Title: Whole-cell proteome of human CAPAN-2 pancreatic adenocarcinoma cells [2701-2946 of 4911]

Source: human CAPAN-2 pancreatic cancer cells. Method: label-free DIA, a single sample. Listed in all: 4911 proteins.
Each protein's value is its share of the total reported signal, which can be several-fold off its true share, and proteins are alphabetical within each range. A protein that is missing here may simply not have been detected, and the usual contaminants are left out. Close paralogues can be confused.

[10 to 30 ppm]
  AAMDC – Mth938 domain-containing protein
  AARS2 – Alanine--tRNA ligase, mitochondrial
  ABCB7 – Iron-sulfur clusters transporter ABCB7, mitochondrial
  ABCC4 – ATP-binding cassette sub-family C member 4
  ABRAXAS2 – BRISC complex subunit Abraxas 2
  ACADM – Medium-chain specific acyl-CoA dehydrogenase, mitochondrial
  ACOT11 – Acyl-coenzyme A thioesterase 11
  ACOT8 – Acyl-coenzyme A thioesterase 8
  ACSL1 – Long-chain-fatty-acid--CoA ligase 1
  ADA – Adenosine deaminase
  AKAP1 – A-kinase anchor protein 1, mitochondrial
  AKAP8 – A-kinase anchor protein 8
  ALCAM – CD166 antigen
  ALDH16A1 – Aldehyde dehydrogenase family 16 member A1
  ALDH4A1 – Delta-1-pyrroline-5-carboxylate dehydrogenase, mitochondrial
  ALG2 – Alpha-1,3/1,6-mannosyltransferase ALG2
  ANKRD28 – Serine/threonine-protein phosphatase 6 regulatory ankyrin repeat subunit A
  ANPEP – Aminopeptidase N
  AP1G2 – AP-1 complex subunit gamma-like 2
  AP3S1 – AP-3 complex subunit sigma-1
  APAF1 – Apoptotic protease-activating factor 1
  APOL2 – Apolipoprotein L2
  AQR – RNA helicase aquarius
  ARFGAP3 – ADP-ribosylation factor GTPase-activating protein 3
  ARHGAP26 – Rho GTPase-activating protein 26
  ARHGAP4 – Rho GTPase-activating protein 4
  ARMC1 – Armadillo repeat-containing protein 1
  ATP9A – Probable phospholipid-transporting ATPase IIA
  BAG2 – BAG family molecular chaperone regulator 2
  BDH2 – Dehydrogenase/reductase SDR family member 6
  BUD31 – Protein BUD31 homolog
  BYSL – Bystin
  C11orf98 – Uncharacterized protein C11orf98
  C8orf33 – UPF0488 protein C8orf33
  CCDC86 – Coiled-coil domain-containing protein 86
  CCNB1 – G2/mitotic-specific cyclin-B1
  CD47 – Leukocyte surface antigen CD47
  CDC16 – Cell division cycle protein 16 homolog
  CDC73 – Parafibromin
  CEMIP2 – Cell surface hyaluronidase CEMIP2
  CEP170 – Centrosomal protein of 170 kDa
  CERT1 – Ceramide transfer protein
  CFAP20 – Cilia- and flagella-associated protein 20
  CHMP3 – Charged multivesicular body protein 3
  CLN6 – Ceroid-lipofuscinosis neuronal protein 6
  CMTR1 – Cap-specific mRNA (nucleoside-2'-O-)-methyltransferase 1
  CNOT9 – CCR4-NOT transcription complex subunit 9
  COQ6 – Ubiquinone biosynthesis monooxygenase COQ6, mitochondrial
  CTDP1 – RNA polymerase II subunit A C-terminal domain phosphatase
  CWC15 – Spliceosome-associated protein CWC15 homolog
  CYBRD1 – Plasma membrane ascorbate-dependent reductase CYBRD1
  DBR1 – Lariat debranching enzyme
  DCAF13 – DDB1- and CUL4-associated factor 13
  DCTN4 – Dynactin subunit 4
  DDAH2 – Putative hydrolase DDAH2
  DERL1 – Derlin-1
  DERPC – Decreased expression in renal and prostate cancer protein
  DHRS1 – Dehydrogenase/reductase SDR family member 1
  DHX36 – ATP-dependent DNA/RNA helicase DHX36
  DHX38 – Pre-mRNA-splicing factor ATP-dependent RNA helicase PRP16
  DIDO1 – Death-inducer obliterator 1
  DLG3 – Disks large homolog 3
  DNAJB6 – DnaJ homolog subfamily B member 6
  EIF1AX – Eukaryotic translation initiation factor 1A, X-chromosomal
  EIPR1 – EARP and GARP complex-interacting protein 1
  ELF3 – ETS-related transcription factor Elf-3
  ERBB2 – Receptor tyrosine-protein kinase erbB-2
  ERI3 – ERI1 exoribonuclease 3
  EXOSC3 – Exosome complex component RRP40
  EXOSC5 – Exosome complex component RRP46
  EXOSC8 – Exosome complex component RRP43
  EXOSC9 – Exosome complex component RRP45
  FAHD2A – Oxaloacetate tautomerase FAHD2A, mitochondrial
  FAM114A2 – Protein FAM114A2
  FAM91A1 – Protein FAM91A1
  FANCI – Fanconi anemia group I protein
  FIP1L1 – Pre-mRNA 3'-end-processing factor FIP1
  FKBP5 – Peptidyl-prolyl cis-trans isomerase FKBP5
  FMR1 – Fragile X messenger ribonucleoprotein 1
  FUNDC2 – FUN14 domain-containing protein 2
  FXR2 – RNA-binding protein FXR2
  GCC2 – GRIP and coiled-coil domain-containing protein 2
  GFPT2 – Glutamine--fructose-6-phosphate aminotransferase [isomerizing] 2
  GLRX5 – Glutaredoxin-related protein 5, mitochondrial
  GMPPA – Mannose-1-phosphate guanylyltransferase regulatory subunit alpha
  GNG10 – Guanine nucleotide-binding protein G(I)/G(S)/G(O) subunit gamma-10
  GNL2 – Nucleolar GTP-binding protein 2
  GOLPH3L – Golgi phosphoprotein 3-like
  GSTM3 – Glutathione S-transferase Mu 3
  GTF3C4 – General transcription factor 3C polypeptide 4
  GTF3C5 – General transcription factor 3C polypeptide 5
  HEBP1 – Heme-binding protein 1
  HELZ2 – 3'-5' exoribonuclease HELZ2
  HMGB3 – High mobility group protein B3
  HSD17B7 – 3-keto-steroid reductase/17-beta-hydroxysteroid dehydrogenase 7
  HSP90AB4P – Putative heat shock protein HSP 90-beta 4
  IFIT1 – Antiviral innate immune response effector IFIT1
  IFIT5 – Interferon-induced protein with tetratricopeptide repeats 5
  ILKAP – Integrin-linked kinase-associated serine/threonine phosphatase 2C
  INPPL1 – Phosphatidylinositol 3,4,5-trisphosphate 5-phosphatase 2
  IPO8 – Importin-8
  IRF2BP2 – Interferon regulatory factor 2-binding protein 2
  KDSR – 3-ketodihydrosphingosine reductase
  KIF3B – Kinesin-like protein KIF3B
  KIF4A – Chromosome-associated kinesin KIF4A
  KIFBP – KIF-binding protein
  LAMC2 – Laminin subunit gamma-2
  LARP4 – La-related protein 4
  LARP4B – La-related protein 4B
  LARS2 – Leucine--tRNA ligase, mitochondrial
  LRIF1 – Ligand-dependent nuclear receptor-interacting factor 1
  LRRC40 – Leucine-rich repeat-containing protein 40
  LSG1 – Large subunit GTPase 1 homolog
  LZTFL1 – Leucine zipper transcription factor-like protein 1
  MAD2L1 – Mitotic spindle assembly checkpoint protein MAD2A
  MAP2K2 – Dual specificity mitogen-activated protein kinase kinase 2
  MAP4K4 – Mitogen-activated protein kinase kinase kinase kinase 4
  MIA2 – Melanoma inhibitory activity protein 2
  MMAB – Corrinoid adenosyltransferase MMAB
  MOB4 – MOB-like protein phocein
  MRPL11 – Large ribosomal subunit protein uL11m
  MRPL49 – Large ribosomal subunit protein mL49
  MRPS10 – Small ribosomal subunit protein uS10m
  MRPS18B – Small ribosomal subunit protein mS40
  MRPS26 – Small ribosomal subunit protein mS26
  MSTO1 – Protein misato homolog 1
  MTA1 – Metastasis-associated protein MTA1
  NAGA – Alpha-N-acetylgalactosaminidase
  NBAS – NBAS subunit of NRZ tethering complex
  NDE1 – Nuclear distribution protein nudE homolog 1
  NDRG1 – Protein NDRG1
  NDUFA8 – NADH dehydrogenase [ubiquinone] 1 alpha subcomplex subunit 8
  NDUFB11 – NADH dehydrogenase [ubiquinone] 1 beta subcomplex subunit 11, mitochondrial
  NDUFB3 – NADH dehydrogenase [ubiquinone] 1 beta subcomplex subunit 3
  NDUFS5 – NADH dehydrogenase [ubiquinone] iron-sulfur protein 5
  NDUFV2 – NADH dehydrogenase [ubiquinone] flavoprotein 2, mitochondrial
  NECTIN2 – Nectin-2
  NGDN – Neuroguidin
  NMD3 – 60S ribosomal export protein NMD3
  NOL3 – Nucleolar protein 3
  NUB1 – NEDD8 ultimate buster 1
  NXF1 – Nuclear RNA export factor 1
  OSBPL9 – Oxysterol-binding protein-related protein 9
  PACS1 – Phosphofurin acidic cluster sorting protein 1
  PAK1IP1 – p21-activated protein kinase-interacting protein 1
  PAM16 – Mitochondrial import inner membrane translocase subunit TIM16
  PDE12 – 2',5'-phosphodiesterase 12
  PDF – Peptide deformylase, mitochondrial
  PHLDA1 – Pleckstrin homology-like domain family A member 1
  PLEKHA1 – Pleckstrin homology domain-containing family A member 1
  PLSCR1 – Phospholipid scramblase 1
  PNO1 – RNA-binding protein PNO1
  PNPLA6 – Patatin-like phospholipase domain-containing protein 6
  POLDIP3 – Polymerase delta-interacting protein 3
  POLR1C – DNA-directed RNA polymerases I and III subunit RPAC1
  PPIL4 – Peptidyl-prolyl cis-trans isomerase-like 4
  PPM1B – Protein phosphatase 1B
  PPP1R14B – Protein phosphatase 1 regulatory subunit 14B
  PPP1R8 – Nuclear inhibitor of protein phosphatase 1
  PPP2R5D – Serine/threonine-protein phosphatase 2A 56 kDa regulatory subunit delta isoform
  PPP3R1 – Calcineurin subunit B type 1
  PPP4R1 – Serine/threonine-protein phosphatase 4 regulatory subunit 1
  PRKAB1 – 5'-AMP-activated protein kinase subunit beta-1
  PRKACA – cAMP-dependent protein kinase catalytic subunit alpha
  PRP4K – Serine/threonine-protein kinase PRP4 homolog
  PRPF38A – Pre-mRNA-splicing factor 38A
  PRPSAP1 – Phosphoribosyl pyrophosphate synthase-associated protein 1
  PTK2B – Protein-tyrosine kinase 2-beta
  PTPN23 – Tyrosine-protein phosphatase non-receptor type 23
  PUDP – Pseudouridine-5'-phosphatase
  QTRT1 – Queuine tRNA-ribosyltransferase catalytic subunit 1
  RAB27B – Ras-related protein Rab-27B
  RABIF – Guanine nucleotide exchange factor MSS4
  RABL6 – Rab-like protein 6
  RACGAP1 – Rac GTPase-activating protein 1
  RALA – Ras-related protein Ral-A
  RAVER1 – Ribonucleoprotein PTB-binding 1
  RBM15 – RNA-binding protein 15
  RBM33 – RNA-binding protein 33
  RBM42 – RNA-binding protein 42
  RCOR1 – REST corepressor 1
  RELCH – RAB11-binding protein RELCH
  RER1 – Protein RER1
  RETREG3 – Reticulophagy regulator 3
  RHOF – Rho-related GTP-binding protein RhoF
  RIDA – 2-iminobutanoate/2-iminopropanoate deaminase
  RIF1 – Telomere-associated protein RIF1
  RNF214 – RING finger protein 214
  RP2 – Protein XRP2
  RPL26L1 – Ribosomal protein uL24-like
  RUFY2 – RUN and FYVE domain-containing protein 2
  SARS2 – Serine--tRNA ligase, mitochondrial
  SETD7 – Histone-lysine N-methyltransferase SETD7
  SIAE – Sialate O-acetylesterase
  SIGMAR1 – Sigma non-opioid intracellular receptor 1
  SLC27A4 – Long-chain fatty acid transport protein 4
  SLC2A14 – Solute carrier family 2, facilitated glucose transporter member 14
  SMPD3 – Sphingomyelin phosphodiesterase 3
  SMPDL3B – Acid sphingomyelinase-like phosphodiesterase 3b
  SNX27 – Sorting nexin-27
  SRSF4 – Serine/arginine-rich splicing factor 4
  SSU72 – RNA polymerase II subunit A C-terminal domain phosphatase SSU72
  STK38 – Serine/threonine-protein kinase 38
  STRN – Striatin
  STUB1 – E3 ubiquitin-protein ligase CHIP
  STX18 – Syntaxin-18
  SUGP2 – SURP and G-patch domain-containing protein 2
  TACC3 – Transforming acidic coiled-coil-containing protein 3
  TAX1BP3 – Tax1-binding protein 3
  TBC1D15 – TBC1 domain family member 15
  TBK1 – Serine/threonine-protein kinase TBK1
  TGOLN2 – Trans-Golgi network integral membrane protein 2
  THOC1 – THO complex subunit 1
  TIMM10 – Mitochondrial import inner membrane translocase subunit Tim10
  TK1 – Thymidine kinase, cytosolic
  TMEM11 – Transmembrane protein 11, mitochondrial
  TMEM165 – Putative divalent cation/proton antiporter TMEM165
  TMEM201 – Transmembrane protein 201
  TNFAIP2 – Tumor necrosis factor alpha-induced protein 2
  TOR1B – Torsin-1B
  TP53RK – EKC/KEOPS complex subunit TP53RK
  TRADD – Tumor necrosis factor receptor type 1-associated DEATH domain protein
  TRAPPC4 – Trafficking protein particle complex subunit 4
  TRIM29 – Tripartite motif-containing protein 29
  TRIP12 – E3 ubiquitin-protein ligase TRIP12
  TRIR – Telomerase RNA component interacting RNase
  TSPAN15 – Tetraspanin-15
  TXNDC9 – Thioredoxin domain-containing protein 9
  UBE2D1 – Ubiquitin-conjugating enzyme E2 D1
  UBE2E2 – Ubiquitin-conjugating enzyme E2 E2
  UBE2H – Ubiquitin-conjugating enzyme E2 H
  UCHL1 – Ubiquitin carboxyl-terminal hydrolase isozyme L1
  UPF2 – Regulator of nonsense transcripts 2
  UROD – Uroporphyrinogen decarboxylase
  USP11 – Ubiquitin carboxyl-terminal hydrolase 11
  UTP14A – U3 small nucleolar RNA-associated protein 14 homolog A
  UTP4 – U3 small nucleolar RNA-associated protein 4 homolog
  UTP6 – U3 small nucleolar RNA-associated protein 6 homolog
  VPS25 – Vacuolar protein-sorting-associated protein 25
  VPS51 – Vacuolar protein sorting-associated protein 51 homolog
  WDR11 – WD repeat-containing protein 11
  WDR13 – WD repeat-containing protein 13
  WIZ – Protein Wiz
  XAB2 – Pre-mRNA-splicing factor SYF1
  YTHDF2 – YTH domain-containing family protein 2
  ZRANB2 – Zinc finger Ran-binding domain-containing protein 2